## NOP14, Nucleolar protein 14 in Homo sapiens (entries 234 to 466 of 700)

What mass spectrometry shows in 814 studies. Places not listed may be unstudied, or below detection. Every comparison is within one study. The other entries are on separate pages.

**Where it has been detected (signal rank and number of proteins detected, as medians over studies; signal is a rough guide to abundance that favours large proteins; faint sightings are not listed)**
- colorectal cancer organoids	#2300 of 6300 (2 studies, 1700 to 2900)
- MelJuSo cells	#2000 of 5000 (2 studies, 1300 to 2800)
- T24 cells	#2200 of 6100 (2 studies, 1400 to 3000)
- MDA-MB-468 cells	#2300 of 6200 (4 studies, 1300 to 2800)
- A549 cells (Homo sapiens with Influenza A virus)	#2400 of 7100 (4 studies, 690 to 3900)
- Panc-1 cells	#2300 of 6600 (5 studies, 750 to 3200)
- imBMEP-A cells	#1700 of 3500 (1 study)
- HFFF2 cells	#2400 of 6700 (1 study)
- TT cells	#2600 of 8100 (1 study)
- EGI-1 cells	#2200 of 5800 (1 study)
- Huh1 cells	#2200 of 5900 (2 studies, 1700 to 2700)
- H1299 cells	#2200 of 5900 (2 studies, 1800 to 2700)
- ERα-CALUX cells	#2000 of 4700 (1 study)
- hESC-derived organoids	#2500 of 7200 (1 study)
- HSC-6 cells	#1700 of 3200 (1 study)
- aortic smooth muscle cells	#2100 of 5300 (1 study)
- Calu-3 cells	#2600 of 7400 (2 studies, 1600 to 3500)
- PC-3 and PC-3M cells	#1500 of 2600 (1 study)
- dermal microvascular endothelial cells	#2400 of 6700 (2 studies, 2300 to 2500)
- cervical squamous cell carcinoma cells	#2400 of 6300 (1 study)
- MM.1S cells	#2300 of 5900 (7 studies, 1700 to 4400)
- Patu-T cells	#1600 of 2800 (1 study)
- memory T cells	#2200 of 5500 (1 study)
- OE33 cells	#2000 of 4600 (2 studies, 1900 to 2100)
- H441 cells	#2600 of 7600 (3 studies, 1300 to 2700)
- HCCLM3 cells	#2300 of 5800 (1 study)
- HEK293A cells	#2000 of 4400 (1 study)
- C3A cells	#1800 of 3400 (1 study)
- SeAx cells	#1800 of 3500 (1 study)
- prostate tumor orthograft (Homo sapiens with Mus musculus)	#1600 of 3000 (1 study)
- breast tumor	#2000 of 4400 (2 studies, 1700 to 2300)
- OKF6/TERT1 cells	#1900 of 4100 (1 study)
- RD cells	#2700 of 7700 (2 studies, 1500 to 3800)
- HepAD38 cells	#2000 of 4400 (1 study)
- tumor	#2400 of 6200 (1 study)
- colon cancer cells	#2400 of 6100 (1 study)
- NCI-H23 cells	#2400 of 6100 (2 studies, 2200 to 2500)
- IGROV1 cells	#2200 of 5200 (1 study)
- C-28/I2 cells	#1900 of 3800 (1 study)
- N/TERT keratinocytes	#2100 of 4700 (1 study)
- A549-ACE2 cells (Homo sapiens with Severe acute respiratory syndrome-related coronavirus)	#2300 of 5700 (1 study)
- EBC-1 cells	#2600 of 7100 (1 study)
- NCI-H1975 cells	#2300 of 5500 (2 studies, 2100 to 2500)
- LUHMES cells	#2100 of 4700 (2 studies, 1900 to 2400)
- iPSC-derived cardiac cells	#2600 of 6800 (1 study)
- U251 cells	#2500 of 6600 (2 studies, 1900 to 3100)
- OVCAR-8 cells	#2500 of 6300 (2 studies, 1400 to 3500)
- CuFi-5 cells	#1900 of 3700 (1 study)
- A1847 cells	#2100 of 4400 (1 study)
- iPS cells	#2000 of 3800 (4 studies, 1600 to 2700)
- cancer-associated fibroblasts	#2600 of 6700 (2 studies, 2000 to 3200)
- H9 embryonic stem cells	#2100 of 4600 (1 study)
- bone marrow mesenchymal stem cells	#2400 of 5500 (2 studies, 2000 to 2800)
- peripheral blood leukemia cells	#2400 of 5600 (3 studies, 1600 to 2600)
- OMM2.5 cells	#1800 of 3400 (1 study)
- breast cell lines	#1600 of 2300 (1 study)
- bronchial epithelial cells	#1900 of 3700 (1 study)
- H1688 cells	#1500 of 2200 (1 study)
- HBEC3-KT cells	#2200 of 4600 (1 study)
- WM239A cells	#2700 of 7200 (1 study)
- BxPC-3 cells	#1900 of 3400 (2 studies)
- Capan-2 cells	#2300 of 4900 (1 study)
- ACHN cells	#1900 of 3400 (1 study)
- iPSC-derived myoblasts	#2500 of 5700 (1 study)
- peripheral blood AML blasts	#2400 of 5500 (1 study)
- neural progenitor cells	#2800 of 7500 (2 studies, 2600 to 3100)
- urothelial tumoroids	#2000 of 3800 (1 study)
- PC-3 cells	#2700 of 6900 (7 studies, 1900 to 4000)
- hTERT RPE-1 cells	#2900 of 7800 (2 studies, 2100 to 3800)
- iPSC-derived cardiomyocytes	#2600 of 6400 (4 studies, 2200 to 4500)
- low-grade serous ovarian cancer cells	#1900 of 3400 (1 study)
- SK-N-SH cells (Homo sapiens with Severe acute respiratory syndrome coronavirus 2)	#2300 of 4600 (1 study)
- HK-2 cells (Homo sapiens with Severe acute respiratory syndrome coronavirus 2)	#2200 of 4300 (1 study)
- OVSAHO cells	#2400 of 5000 (1 study)
- CHLA-266 cells	#1800 of 2700 (1 study)
- peripheral blood mononuclear cells	#2600 of 6100 (2 studies, 2500 to 2700)
- VCaP cells	#2700 of 6300 (2 studies, 1700 to 3600)
- esophagus	#2600 of 5800 (3 studies, 1200 to 4100)
- lentoid bodies	#3100 of 8700 (1 study)
- AsPC-1 cells	#2500 of 5300 (2 studies, 1900 to 3000)
- naive T cells	#2500 of 5400 (1 study)
- colon organoids	#2900 of 7500 (1 study)
- SUP-T1 cells	#1900 of 3100 (1 study)
- MOLT-16 cells	#2000 of 3400 (1 study)
- cholangiocytes	#3000 of 7500 (1 study)
- THP-1 macrophages	#2500 of 5100 (2 studies, 2200 to 2700)
- EA.hy926 cells	#3100 of 7900 (2 studies, 2800 to 3300)
- PNT1A cells	#2500 of 5300 (1 study)
- Huh7 xenograft tumor (Homo sapiens with Mus musculus)	#2300 of 4400 (1 study)
- MNT-1 cells	#2600 of 5800 (2 studies, 1900 to 3400)
- trophoblast stem cells	#2500 of 5200 (2 studies, 2500 to 2600)
- NCI-H292 cells	#2700 of 6000 (1 study)
- A549 cells (Homo sapiens with Influenza B virus)	#2600 of 5300 (1 study)
- osteoblasts	#3000 of 7100 (1 study)
- LPS141 cells	#2900 of 6600 (1 study)
- pluripotent stem cells	#2700 of 5600 (1 study)
- iPSC-derived neurons	#3000 of 6900 (3 studies, 1700 to 3400)
- pancreatic neuroendocrine neoplasm	#3000 of 7000 (1 study)
- liver sinusoidal endothelial cells	#3000 of 6800 (1 study)
- OECM-1 cells	#2900 of 6700 (1 study)
- H4 cells	#2600 of 5100 (1 study)
- UPMM3 cells	#2000 of 3200 (1 study)
- tonsil	#2500 of 5000 (1 study)
- HPB-ALL cells	#2000 of 3200 (1 study)
- SK-N-BE(2)-C cells	#2500 of 4700 (1 study)
- T47D cells	#2700 of 5700 (4 studies, 1300 to 3300)
- brainstem organoids	#2000 of 3000 (1 study)
- brain microvascular endothelial cells	#2700 of 5300 (3 studies, 2500 to 3600)
- BT-474 cells	#2800 of 5800 (4 studies, 1700 to 3300)
- activated CD4+ T cells	#2100 of 3400 (1 study)
- NLF cells	#2200 of 3600 (1 study)
- HUVEC-CS cells	#2800 of 5900 (1 study)
- blastocyst	#2800 of 5800 (1 study)
- AML cells	#2800 of 6000 (3 studies, 1300 to 3100)
- BT-549 cells	#3100 of 7000 (3 studies, 2800 to 3500)
- SW48 cells	#2100 of 3400 (1 study)
- THP-1 cells (Homo sapiens with Semliki Forest virus)	#2600 of 4900 (1 study)
- NBL-S cells	#2300 of 3900 (1 study)
- P12-ICHIKAWA cells	#2100 of 3300 (1 study)
- HFF-1 cells (Homo sapiens with Human betaherpesvirus 5)	#2600 of 5100 (1 study)
- Merkel cell carcinoma xenograft tumor (Homo sapiens with Mus musculus)	#3800 of 11000 (1 study)
- T cells	#2500 of 4400 (5 studies, 1400 to 3000)
- ECRF24 cells	#2100 of 3300 (1 study)
- iPSC-derived neural cells	#3400 of 8300 (1 study)
- brain endothelial cells	#3500 of 8500 (1 study)
- NIH:OVCAR-3 cells	#2600 of 4900 (1 study)
- MRC-5 cells	#2600 of 4700 (2 studies, 1500 to 3700)
- 92-1 cells	#2000 of 2900 (1 study)
- AML blasts	#2900 of 5800 (2 studies, 2700 to 3000)
- RCC4 cells	#3000 of 6300 (1 study)
- urinary bladder	#2600 of 4600 (1 study)
- 143B cells	#2500 of 4500 (1 study)
- mobilized peripheral blood CD34+ cells	#3500 of 8300 (1 study)
- AMO-1 cells	#2400 of 3900 (2 studies, 1300 to 3500)
- glioma stem cells	#3500 of 8500 (2 studies, 2700 to 4400)
- keratinocytes	#2600 of 4600 (2 studies, 2500 to 2700)
- GSC456 glioblastoma stem cells	#3200 of 7000 (1 study)
- HEK293 Flp-In cells	#3500 of 8400 (1 study)
- kidney tubules	#2700 of 5000 (1 study)
- WPMY-1 cells	#2100 of 3100 (1 study)
- enteroids	#3100 of 6300 (1 study)
- iPSC-derived macrophages	#3300 of 7200 (2 studies, 3200 to 3400)
- SCC-25 cells	#2200 of 3300 (1 study)
- skin tumor	#3100 of 6500 (1 study)
- induced regulatory T cells	#2300 of 3500 (1 study)
- acute myeloid leukemia cells	#2600 of 4300 (1 study)
- adrenal gland	#3100 of 6300 (1 study)
- iPSC-derived microglia	#3200 of 6500 (1 study)
- CaOV3 cells	#2800 of 5000 (1 study)
- aortic endothelial cells	#3700 of 8600 (1 study)
- iPSC-derived cardioids	#2700 of 4600 (1 study)
- KURAMOCHI cells	#2800 of 5100 (1 study)
- HK-2 cells	#2700 of 4600 (2 studies, 2500 to 3000)
- HUVEC	#3500 of 7500 (4 studies, 2200 to 3900)
- AGS cells	#2900 of 5300 (3 studies, 2900 to 3000)
- BJ-5ta cells	#3200 of 6400 (1 study)
- MKL-1 cells (Homo sapiens with Merkel cell polyomavirus)	#2500 of 3900 (1 study)
- SK-OV-3 cells	#2700 of 4400 (2 studies, 2400 to 2900)
- kidney endothelial cells	#3700 of 8500 (1 study)
- Ewing sarcoma cells	#3500 of 7300 (1 study)
- A431/CCKBR cells	#2400 of 3500 (1 study)
- CCRF-CEM cells	#2400 of 3600 (1 study)
- induced hepatocytes	#3100 of 5900 (1 study)
- K029A cells	#3300 of 6600 (1 study)
- bone marrow plasma cells	#3100 of 5900 (1 study)
- ChiPS4 cells	#2500 of 3900 (1 study)
- iPSC-derived astrocytes (Homo sapiens with JC polyomavirus)	#3600 of 7600 (1 study)
- dermal fibroblasts	#3200 of 6200 (4 studies, 2400 to 4900)
- NCI-H2030 cells	#3100 of 5600 (2 studies, 2700 to 3500)
- RPTEC/TERT1 cells	#2600 of 4000 (1 study)
- AC16 cells	#3400 of 6500 (2 studies, 3100 to 3600)
- HFF-1 cells	#3500 of 7200 (2 studies, 3000 to 4100)
- iPSC-derived cardiomyocyte differentiation culture	#2800 of 4400 (1 study)
- leukemic stem/progenitor cells	#3700 of 7800 (1 study)
- HSMM-C3 cells	#2700 of 4100 (1 study)
- CD34+ bone marrow cells	#2700 of 4100 (1 study)
- pericytes	#3500 of 6500 (1 study)
- induced neurons	#3700 of 7600 (3 studies, 1900 to 5200)
- pericytes (Homo sapiens with Human immunodeficiency virus 1 with Severe acute respiratory syndrome coronavirus 2)	#3500 of 6500 (1 study)
- lung endothelial cells	#4000 of 8500 (1 study)
- retinal pigment epithelium	#3600 of 7100 (1 study)
- patient-derived tumoroids	#3500 of 6600 (1 study)
- lung	#4300 of 9800 (2 studies, 4000 to 4500)
- pericytes (Homo sapiens with Severe acute respiratory syndrome coronavirus 2)	#3500 of 6500 (1 study)
- luminal progenitor cells	#3300 of 5800 (1 study)
- iPSC-derived neuronal cells	#3800 of 7600 (1 study)
- BeWo b30 cells	#2800 of 4000 (1 study)
- neural stem cells	#4000 of 8400 (2 studies, 3700 to 4300)
- liver	#3600 of 6900 (2 studies, 2100 to 5200)
- breast	#3400 of 5900 (1 study)
- umbilical vein endothelial cells	#3400 of 5900 (3 studies, 2800 to 3500)
- dermal lymphatic endothelial cells	#3000 of 4600 (1 study)
- CD4+ CAR-T cells	#3200 of 5100 (1 study)
- MRC-5 cells (Homo sapiens with Simian adenovirus Y25 with Severe acute respiratory syndrome coronavirus 2)	#3400 of 5900 (1 study)
- cerebral organoids	#3900 of 7700 (2 studies, 2400 to 5400)
- metastatic pancreatic ductal adenocarcinoma tumor	#3800 of 7000 (1 study)
- lung microvascular endothelial cells	#3100 of 4600 (1 study)
- iPSC-derived midbrain progenitor cells	#3700 of 6700 (1 study)
- HCT-15 cells	#3500 of 5900 (2 studies, 3000 to 4000)
- stem cell-derived islets	#3100 of 4700 (1 study)
- ovarian tumor	#3900 of 6800 (2 studies, 3800 to 4100)
- cardiac endothelial cells	#4400 of 8400 (1 study)
- COR-L24 cells	#4400 of 8500 (1 study)
- pancreatic islets	#3300 of 4700 (1 study)
- endothelial colony forming cells	#4400 of 8300 (1 study)
- IMR-90 cells	#4200 of 7500 (1 study)
- hepatic stellate cells	#3900 of 6400 (1 study)
- liver endothelial cells	#4500 of 8400 (1 study)
- jejunal enteroids	#4000 of 6700 (1 study)
- CD4+CCR6+ T cells	#3400 of 5000 (1 study)
- transplanted colon organoids	#4000 of 6700 (1 study)
- HFFF-TERT fibroblasts (Homo sapiens with human cytomegalovirus)	#3700 of 5800 (1 study)
- iPSC-derived endothelial cells	#4100 of 6700 (1 study)
- blood outgrowth endothelial cells	#4600 of 8300 (1 study)
- skin organoid epidermis	#4300 of 7100 (1 study)
- melanoma	#4400 of 7400 (2 studies, 3700 to 5000)
- organotypic epidermis	#4200 of 6700 (1 study)
- astrocytes (Homo sapiens with Human immunodeficiency virus 1 with Severe acute respiratory syndrome coronavirus 2)	#3900 of 5600 (1 study)
- mesangial cells	#4400 of 6800 (1 study)
- NCI-H660 cells	#5200 of 9500 (1 study)
- synovial membrane	#4400 of 7000 (1 study)
- placenta barrier model	#4600 of 7200 (1 study)
- mammary xenograft tumor (Homo sapiens with Mus musculus)	#4900 of 8100 (1 study)
- colorectal tumor	#5600 of 10000 (1 study)
- colon goblet cells	#4600 of 6800 (1 study)
- microglia	#4900 of 7200 (1 study)
- SaOS-2 cells	#4900 of 7000 (1 study)
- medulloblastoma	#5400 of 8200 (1 study)
- medulloblastoma tumor	#5400 of 8300 (1 study)
- head and neck squamous cell carcinoma tumor	#6300 of 9200 (1 study)

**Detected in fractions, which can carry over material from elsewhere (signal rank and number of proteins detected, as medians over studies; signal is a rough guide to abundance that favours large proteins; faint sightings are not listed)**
- HCT116 cells, nucleoli	#49 of 970 (1 study)
- Huh7 cells, nucleus	#200 of 4200 (1 study)
- H1299 cells, nuclear inclusions	#230 of 3300 (1 study)